== MB Myoglobin in Equus caballus ==

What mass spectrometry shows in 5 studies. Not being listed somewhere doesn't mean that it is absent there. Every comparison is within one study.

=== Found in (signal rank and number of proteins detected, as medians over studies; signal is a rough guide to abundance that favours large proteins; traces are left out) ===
* left atrium: rank 3 of 3100 (3 studies, 1 to 6)
* left ventricle: rank 6 of 3600 (2 studies, 2 to 9)
* right atrium: rank 6 of 3900 (2 studies, 3 to 10)
* right ventricle: rank 8 of 4600 (1 study)
* gluteal muscle: rank 8 of 310 (1 study)
* deep digital flexor tendon: rank 1500 of 3900 (1 study)